**Whole-cell proteome of exponentially growing Escherichia coli in LB (1 to 369 of 1845)**

Escherichia coli was diluted from overnight cultures into rich LB medium at 37 °C and harvested in exponential phase two hours later. Whole cells were lysed and their proteins digested and measured by label-free shotgun mass spectrometry. Rapidly growing bacteria devote much of their protein to the translation machinery.

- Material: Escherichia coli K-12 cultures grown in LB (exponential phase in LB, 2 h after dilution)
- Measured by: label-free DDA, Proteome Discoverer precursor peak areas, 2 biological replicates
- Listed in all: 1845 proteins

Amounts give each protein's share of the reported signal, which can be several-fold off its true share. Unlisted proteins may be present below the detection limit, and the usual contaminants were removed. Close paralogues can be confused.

symbol	description	share (%)
tufA	Elongation factor Tu 1	5.6
rplC	Large ribosomal subunit protein uL3	2.7
ompA	Outer membrane protein A	2.2
groEL	Chaperonin GroEL	1.6
rpsA	Small ribosomal subunit protein bS1	1.6
rplB	Large ribosomal subunit protein uL2	1.6
rplF	Large ribosomal subunit protein uL6	1.5
rplI	Large ribosomal subunit protein bL9	1.5
fusA	Elongation factor G	1.5
aceF	Dihydrolipoyllysine-residue acetyltransferase component of pyruvate dehydrogenase complex	1.4
rpsE	Small ribosomal subunit protein uS5	1.4
gapA	Glyceraldehyde-3-phosphate dehydrogenase A	1.4
aceE	Pyruvate dehydrogenase E1 component	1.3
tig	Trigger factor	1.2
rplA	Large ribosomal subunit protein uL1	1.2
tsf	Elongation factor Ts	1.2
dnaK	Chaperone protein DnaK	1.1
rpsF	Small ribosomal subunit protein bS6	1.1
rpsG	Small ribosomal subunit protein uS7	1.1
rpsJ	Small ribosomal subunit protein uS10	1.1
rplR	Large ribosomal subunit protein uL18	0.96
rplS	Large ribosomal subunit protein bL19	0.94
rplK	Large ribosomal subunit protein uL11	0.94
rplU	Large ribosomal subunit protein bL21	0.92
rplN	Large ribosomal subunit protein uL14	0.9
rpsD	Small ribosomal subunit protein uS4	0.89
rpoB	DNA-directed RNA polymerase subunit beta	0.82
rpoC	DNA-directed RNA polymerase subunit beta'	0.8
rpsL	Small ribosomal subunit protein uS12	0.8
eno	Enolase	0.76
rpsC	Small ribosomal subunit protein uS3	0.74
rplQ	Large ribosomal subunit protein bL17	0.7
hns	DNA-binding protein H-NS	0.7
rpsI	Small ribosomal subunit protein uS9	0.67
glpK	Glycerol kinase	0.66
rplT	Large ribosomal subunit protein bL20	0.58
rplE	Large ribosomal subunit protein uL5	0.55
rpsH	Small ribosomal subunit protein uS8	0.54
pgk	Phosphoglycerate kinase	0.54
aceA	Isocitrate lyase	0.54
rpmB	Large ribosomal subunit protein bL28	0.54
rplJ	Large ribosomal subunit protein uL10	0.52
rplL	Large ribosomal subunit protein bL12	0.5
rpsT	Small ribosomal subunit protein bS20	0.5
infB	Translation initiation factor IF-2	0.49
rplO	Large ribosomal subunit protein uL15	0.49
rpsO	Small ribosomal subunit protein uS15	0.48
rplM	Large ribosomal subunit protein uL13	0.47
topA	DNA topoisomerase 1	0.45
rpsK	Small ribosomal subunit protein uS11	0.45
rplD	Large ribosomal subunit protein uL4	0.44
crr	PTS system glucose-specific EIIA component	0.44
rpsB	Small ribosomal subunit protein uS2	0.44
ompC	Outer membrane porin C	0.42
pykF	Pyruvate kinase I	0.41
tnaA	Tryptophanase	0.41
ahpC	Alkyl hydroperoxide reductase C	0.39
lpdA	Dihydrolipoyl dehydrogenase	0.39
rpsN	Small ribosomal subunit protein uS14	0.39
rpsR	Small ribosomal subunit protein bS18	0.39
atpD	ATP synthase subunit beta	0.39
rpoA	DNA-directed RNA polymerase subunit alpha	0.38
rplW	Large ribosomal subunit protein uL23	0.38
GFP		0.36
pta	Phosphate acetyltransferase	0.35
rpsS	Small ribosomal subunit protein uS19	0.35
atpA	ATP synthase subunit alpha	0.35
groES	Co-chaperonin GroES	0.34
rplV	Large ribosomal subunit protein uL22	0.33
talB	Transaldolase B	0.33
rpsU	Small ribosomal subunit protein bS21	0.33
rpmG	Large ribosomal subunit protein bL33	0.31
rpsQ	Small ribosomal subunit protein uS17	0.31
ppa	Inorganic pyrophosphatase	0.31
rpsM	Small ribosomal subunit protein uS13	0.31
rplY	Large ribosomal subunit protein bL25	0.31
cspE	Cold shock-like protein CspE	0.3
ptsI	Phosphoenolpyruvate-protein phosphotransferase	0.3
rplX	Large ribosomal subunit protein uL24	0.29
ompX	Outer membrane protein X	0.29
rho	Transcription termination factor Rho	0.27
glpD	Aerobic glycerol-3-phosphate dehydrogenase	0.26
ftsH	ATP-dependent zinc metalloprotease FtsH	0.26
rpmC	Large ribosomal subunit protein uL29	0.26
htpG	Chaperone protein HtpG	0.26
pnp	Polyribonucleotide nucleotidyltransferase	0.24
rpmA	Large ribosomal subunit protein bL27	0.24
leuS	Leucine--tRNA ligase	0.24
fbaA	Fructose-bisphosphate aldolase class 2	0.23
rpmE	Large ribosomal subunit protein bL31	0.22
fabG	3-oxoacyl-[acyl-carrier-protein] reductase FabG	0.22
adk	Adenylate kinase	0.22
alaS	Alanine--tRNA ligase	0.22
gnd	6-phosphogluconate dehydrogenase, decarboxylating	0.22
icd	Isocitrate dehydrogenase [NADP]	0.21
ompT	Protease 7	0.21
rplP	Large ribosomal subunit protein uL16	0.21
glyA	Serine hydroxymethyltransferase	0.2
frr	Ribosome-recycling factor	0.2
infC	Translation initiation factor IF-3	0.2
fecA	Fe(3+) dicitrate transport protein FecA	0.2
mdh	Malate dehydrogenase	0.2
fabI	Enoyl-[acyl-carrier-protein] reductase [NADH] FabI	0.2
pyrG	CTP synthase	0.19
pflB	Formate acetyltransferase 1	0.19
bamA	Outer membrane protein assembly factor BamA	0.19
ettA	Energy-dependent translational throttle protein EttA	0.18
gpmA	2,3-bisphosphoglycerate-dependent phosphoglycerate mutase	0.17
hslU	ATP-dependent protease ATPase subunit HslU	0.17
tolC	Outer membrane protein TolC	0.17
iscS	Cysteine desulfurase IscS	0.17
maoP	Macrodomain Ori protein	0.17
fabB	3-oxoacyl-[acyl-carrier-protein] synthase 1	0.17
typA	GTP-binding protein TypA/BipA	0.17
deaD	ATP-dependent RNA helicase DeaD	0.16
rpmD	Large ribosomal subunit protein uL30	0.16
dppA	Dipeptide-binding protein	0.16
yebC	Probable transcriptional regulatory protein YebC	0.16
iscU	Iron-sulfur cluster assembly scaffold protein IscU	0.15
dnaJ	Chaperone protein DnaJ	0.15
murI	Glutamate racemase	0.15
glyS	Glycine--tRNA ligase beta subunit	0.15
tktA	Transketolase 1	0.15
skp	Chaperone protein Skp	0.15
cspC	Cold shock-like protein CspC	0.15
valS	Valine--tRNA ligase	0.15
proS	Proline--tRNA ligase	0.15
sodA	Superoxide dismutase [Mn]	0.15
ackA	Acetate kinase	0.15
aldA	Lactaldehyde dehydrogenase	0.15
serS	Serine--tRNA ligase	0.15
sucC	Succinate--CoA ligase [ADP-forming] subunit beta	0.14
mreB	Cell shape-determining protein MreB	0.14
guaB	Inosine-5'-monophosphate dehydrogenase	0.14
glnH	Glutamine-binding periplasmic protein	0.14
ileS	Isoleucine--tRNA ligase	0.14
pheT	Phenylalanine--tRNA ligase beta subunit	0.14
suhB	Nus factor SuhB	0.14
ihfA	Integration host factor subunit alpha	0.14
dps	DNA protection during starvation protein	0.14
aspS	Aspartate--tRNA ligase	0.14
purA	Adenylosuccinate synthetase	0.13
hupB	DNA-binding protein HU-beta	0.13
slyB	Outer membrane lipoprotein SlyB	0.13
accC	Biotin carboxylase	0.13
prs	Ribose-phosphate pyrophosphokinase	0.13
fliC	Flagellin	0.13
nrdA	Ribonucleoside-diphosphate reductase 1 subunit alpha	0.13
gpmI	2,3-bisphosphoglycerate-independent phosphoglycerate mutase	0.13
gltA	Citrate synthase	0.13
damX	Cell division protein DamX	0.13
clpB	Chaperone protein ClpB	0.13
ompF	Outer membrane porin F	0.12
rne	Ribonuclease E	0.12
thrS	Threonine--tRNA ligase	0.12
hupA	DNA-binding protein HU-alpha	0.12
glpQ	Glycerophosphodiester phosphodiesterase, periplasmic	0.12
ftsZ	Cell division protein FtsZ	0.12
ychF	Ribosome-binding ATPase YchF	0.12
fhuA	Ferrichrome outer membrane transporter/phage receptor	0.12
nfuA	Fe/S biogenesis protein NfuA	0.12
ppiB	Peptidyl-prolyl cis-trans isomerase B	0.12
rpoD	RNA polymerase sigma factor RpoD	0.11
aceB	Malate synthase A	0.11
greA	Transcription elongation factor GreA	0.11
osmY	Osmotically-inducible protein Y	0.11
guaA	GMP synthase [glutamine-hydrolyzing]	0.11
acnB	Aconitate hydratase B	0.11
gatY	D-tagatose-1,6-bisphosphate aldolase subunit GatY	0.11
gltX	Glutamate--tRNA ligase	0.11
acrA	Multidrug efflux pump subunit AcrA	0.11
yidC	Membrane protein insertase YidC	0.11
gyrB	DNA gyrase subunit B	0.11
oppA	Periplasmic oligopeptide-binding protein OppA	0.11
ybiT	Probable ATP-binding protein YbiT	0.11
ndh	Type II NADH:quinone oxidoreductase	0.11
fis	DNA-binding protein Fis	0.11
ppiD	Periplasmic chaperone PpiD	0.11
adhE	Bifunctional aldehyde-alcohol dehydrogenase AdhE	0.11
grpE	Protein GrpE	0.11
lon	Lon protease	0.11
gyrA	DNA gyrase subunit A	0.11
asnS	Asparagine--tRNA ligase	0.11
rpsP	Small ribosomal subunit protein bS16	0.11
lpp	Major outer membrane lipoprotein Lpp	0.1
fabA	3-hydroxydecanoyl-[acyl-carrier-protein] dehydratase	0.1
proQ	RNA chaperone ProQ	0.1
fklB	FKBP-type 22 kDa peptidyl-prolyl cis-trans isomerase	0.1
hflK	Modulator of FtsH protease HflK	0.1
upp	Uracil phosphoribosyltransferase	0.1
fkpA	FKBP-type peptidyl-prolyl cis-trans isomerase FkpA	0.097
yqjD	Uncharacterized protein YqjD	0.096
miaB	tRNA-2-methylthio-N(6)-dimethylallyladenosine synthase	0.096
tpx	Thiol peroxidase	0.094
gntR	HTH-type transcriptional regulator GntR	0.092
rbsB	Ribose import binding protein RbsB	0.091
cspA	Cold shock protein CspA	0.09
lysS	Lysine--tRNA ligase	0.09
fabD	Malonyl CoA-acyl carrier protein transacylase	0.09
prfB	Peptide chain release factor RF2	0.089
recA	Protein RecA	0.089
kbp	Potassium binding protein Kbp	0.089
tmaR	Pole-localizer protein TmaR	0.088
accD	Acetyl-coenzyme A carboxylase carboxyl transferase subunit beta	0.088
mglB	D-galactose/methyl-galactoside binding periplasmic protein MglB	0.088
sucD	Succinate--CoA ligase [ADP-forming] subunit alpha	0.087
nusG	Transcription termination/antitermination protein NusG	0.087
cydA	Cytochrome bd-I ubiquinol oxidase subunit 1	0.087
clpX	ATP-dependent Clp protease ATP-binding subunit ClpX	0.086
wrbA	NAD(P)H dehydrogenase (quinone)	0.086
ptsG	PTS system glucose-specific EIICB component	0.086
dapD	2,3,4,5-tetrahydropyridine-2,6-dicarboxylate N-succinyltransferase	0.085
atpG	ATP synthase gamma chain	0.085
rapA	RNA polymerase-associated protein RapA	0.085
stpA	DNA-binding protein StpA	0.085
nusA	Transcription termination/antitermination protein NusA	0.085
pgi	Glucose-6-phosphate isomerase	0.083
metG	Methionine--tRNA ligase	0.083
acpP	Acyl carrier protein	0.082
atpF	ATP synthase subunit b	0.082
mukB	Chromosome partition protein MukB	0.082
ridA	2-iminobutanoate/2-iminopropanoate deaminase	0.081
degP	Periplasmic serine endoprotease DegP	0.08
hldD	ADP-L-glycero-D-manno-heptose-6-epimerase	0.08
accA	Acetyl-coenzyme A carboxylase carboxyl transferase subunit alpha	0.079
dacA	D-alanyl-D-alanine carboxypeptidase DacA	0.079
ihfB	Integration host factor subunit beta	0.078
pheS	Phenylalanine--tRNA ligase alpha subunit	0.078
tolB	Tol-Pal system protein TolB	0.077
rpmH	Large ribosomal subunit protein bL34	0.077
lepA	Elongation factor 4	0.076
tpiA	Triosephosphate isomerase	0.076
minD	Septum site-determining protein MinD	0.076
sucB	Dihydrolipoyllysine-residue succinyltransferase component of 2-oxoglutarate dehydrogenase complex	0.075
aspC	Aspartate aminotransferase	0.075
accB	Biotin carboxyl carrier protein of acetyl-CoA carboxylase	0.074
purB	Adenylosuccinate lyase	0.074
glmS	Glutamine--fructose-6-phosphate aminotransferase [isomerizing]	0.073
fabF	3-oxoacyl-[acyl-carrier-protein] synthase 2	0.073
malE	Maltose/maltodextrin-binding periplasmic protein	0.072
glyQ	Glycine--tRNA ligase alpha subunit	0.072
ffh	Signal recognition particle protein	0.071
hflC	Modulator of FtsH protease HflC	0.071
sucA	2-oxoglutarate dehydrogenase E1 component	0.07
sdhA	Succinate dehydrogenase flavoprotein subunit	0.07
ahpF	Alkyl hydroperoxide reductase subunit F	0.07
wzzB	Chain length determinant protein	0.07
rfbB	dTDP-glucose 4,6-dehydratase 1	0.068
pckA	Phosphoenolpyruvate carboxykinase (ATP)	0.068
rpiA	Ribose-5-phosphate isomerase A	0.068
fadL	Long-chain fatty acid transport protein	0.068
katG	Catalase-peroxidase	0.067
sdaC	Serine transporter SdaC	0.067
glnS	Glutamine--tRNA ligase	0.066
map	Methionine aminopeptidase	0.066
ydgH	Protein YdgH	0.066
dksA	RNA polymerase-binding transcription factor DksA	0.066
murA	UDP-N-acetylglucosamine 1-carboxyvinyltransferase	0.065
ispG	4-hydroxy-3-methylbut-2-en-1-yl diphosphate synthase (flavodoxin)	0.065
ndk	Nucleoside diphosphate kinase	0.065
lptD	LPS-assembly protein LptD	0.064
cysK	Cysteine synthase A	0.064
crp	DNA-binding transcriptional dual regulator CRP	0.063
deoB	Phosphopentomutase	0.063
trxA	Thioredoxin 1	0.063
kdsA	2-dehydro-3-deoxyphosphooctonate aldolase	0.062
bamC	Outer membrane protein assembly factor BamC	0.062
mlaC	Intermembrane phospholipid transport system binding protein MlaC	0.062
surA	Chaperone SurA	0.062
metK	S-adenosylmethionine synthase	0.061
zwf	Glucose-6-phosphate 1-dehydrogenase	0.06
rbfA	30S ribosome-binding factor	0.059
bcp	Peroxiredoxin Bcp	0.059
der	GTPase Der	0.059
iscR	HTH-type transcriptional regulator IscR	0.059
sdaB	L-serine dehydratase 2	0.058
secD	Protein translocase subunit SecD	0.058
aphA	Class B acid phosphatase	0.057
kbl	2-amino-3-ketobutyrate coenzyme A ligase	0.056
pepD	Cytosol non-specific dipeptidase	0.056
mnmG	tRNA uridine 5-carboxymethylaminomethyl modification enzyme MnmG	0.056
rfbA	Glucose-1-phosphate thymidylyltransferase 1	0.055
ydgA	Protein YdgA	0.055
yncE	Uncharacterized protein YncE	0.055
hslO	33 kDa chaperonin	0.055
hemL	Glutamate-1-semialdehyde 2,1-aminomutase	0.055
argS	Arginine--tRNA ligase	0.055
cysS	Cysteine--tRNA ligase	0.054
acs	Acetyl-coenzyme A synthetase	0.054
glmM	Phosphoglucosamine mutase	0.054
prfC	Peptide chain release factor RF3	0.053
yehZ	Glycine betaine-binding protein YehZ	0.053
glnA	Glutamine synthetase	0.053
deoD	Purine nucleoside phosphorylase DeoD-type	0.053
hscA	Chaperone protein HscA	0.052
yjbJ	UPF0337 protein YjbJ	0.052
secA	Protein translocase subunit SecA	0.052
dsbA	Thiol:disulfide interchange protein DsbA	0.051
flu	Antigen 43	0.051
eda	KHG/KDPG aldolase	0.05
ybiS	Probable L,D-transpeptidase YbiS	0.049
potD	Spermidine/putrescine-binding periplasmic protein	0.049
yajQ	Nucleotide-binding protein YajQ	0.049
tar	Methyl-accepting chemotaxis protein II	0.049
pgm	Phosphoglucomutase	0.048
ptsH	Phosphocarrier protein HPr	0.048
pepN	Aminopeptidase N	0.047
rluC	Ribosomal large subunit pseudouridine synthase C	0.046
dcrB	Inner membrane lipoprotein DcrB	0.046
maeA	NAD-dependent malic enzyme	0.046
rnb	Exoribonuclease 2	0.046
glmU	Bifunctional protein GlmU	0.046
mdoG	Glucans biosynthesis protein G	0.046
yicC	Endoribonuclease YicC	0.045
acrB	Multidrug efflux pump subunit AcrB	0.045
rluB	Ribosomal large subunit pseudouridine synthase B	0.044
yhgF	Protein YhgF	0.044
maeB	NADP-dependent malic enzyme	0.044
aroK	Shikimate kinase 1	0.044
hisS	Histidine--tRNA ligase	0.043
nfsB	Oxygen-insensitive NAD(P)H nitroreductase	0.043
cyoA	Cytochrome bo(3) ubiquinol oxidase subunit 2	0.042
yeeN	Probable transcriptional regulatory protein YeeN	0.042
rlpA	Endolytic peptidoglycan transglycosylase RlpA	0.041
ppsA	Phosphoenolpyruvate synthase	0.041
prlC	Oligopeptidase A	0.041
nusB	Transcription antitermination protein NusB	0.041
erpA	Iron-sulfur cluster insertion protein ErpA	0.041
yeiP	Elongation factor P-like protein	0.041
secY	Protein translocase subunit SecY	0.041
nuoG	NADH-quinone oxidoreductase subunit G	0.041
tcyJ	L-cystine-binding protein TcyJ	0.041
tyrS	Tyrosine--tRNA ligase	0.04
aspA	Aspartate ammonia-lyase	0.04
emrA	Multidrug export protein EmrA	0.04
galU	UTP--glucose-1-phosphate uridylyltransferase	0.039
rimO	Ribosomal protein uS12 methylthiotransferase RimO	0.039
nuoC	NADH-quinone oxidoreductase subunit C/D	0.039
ribB	3,4-dihydroxy-2-butanone 4-phosphate synthase	0.039
yegP	UPF0339 protein YegP	0.039
yiaF	Uncharacterized protein YiaF	0.039
uup	ATP-binding protein Uup	0.038
rhlB	ATP-dependent RNA helicase RhlB	0.038
carB	Carbamoyl phosphate synthase large chain	0.038
agp	Glucose-1-phosphatase	0.038
modA	Molybdate-binding protein ModA	0.038
fabH	Beta-ketoacyl-[acyl-carrier-protein] synthase III	0.037
glpA	Anaerobic glycerol-3-phosphate dehydrogenase subunit A	0.037
secB	Protein-export protein SecB	0.037
proB	Glutamate 5-kinase	0.037
rlmL	Ribosomal RNA large subunit methyltransferase K/L	0.037
rpmF	Large ribosomal subunit protein bL32	0.037
pmbA	Metalloprotease PmbA	0.037
ttcA	tRNA-cytidine(32) 2-sulfurtransferase	0.036
fiu	Catecholate siderophore receptor Fiu	0.036
rnc	Ribonuclease 3	0.036
bamB	Outer membrane protein assembly factor BamB	0.036
ompR	DNA-binding dual transcriptional regulator OmpR	0.036
bamD	Outer membrane protein assembly factor BamD	0.035
lipA	Lipoyl synthase	0.035
grcA	Autonomous glycyl radical cofactor	0.035
trxB	Thioredoxin reductase	0.035
btuB	Vitamin B12 transporter BtuB	0.035
trhP	tRNA hydroxylation protein P	0.034
atpC	ATP synthase epsilon chain	0.034
dapA	4-hydroxy-tetrahydrodipicolinate synthase	0.033
osmC	Peroxiredoxin OsmC	0.033
glf	UDP-galactopyranose mutase	0.033
speA	Biosynthetic arginine decarboxylase	0.033

Elongation factor Tu leads the list, followed by many ribosomal proteins, elongation factors G and Ts, the chaperones GroEL, DnaK and trigger factor, and the abundant outer membrane porin OmpA. The pyruvate dehydrogenase subunits AceE and AceF rank high. Glycerol kinase and isocitrate lyase are also prominent, consistent with cells in LB using non-sugar carbon sources.